# ATP6V0C, V-type proton ATPase proteolipid subunit in Macaca fascicularis [A0A7N9IEM7]

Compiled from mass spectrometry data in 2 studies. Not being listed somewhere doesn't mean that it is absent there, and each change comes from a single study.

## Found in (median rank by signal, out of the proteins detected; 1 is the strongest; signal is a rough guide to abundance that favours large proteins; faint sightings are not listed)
- cerebral cortex — #580 of 5300 (1 study)
- spinal cord — #1400 of 5200 (1 study)
- liver — #1700 of 4300 (1 study)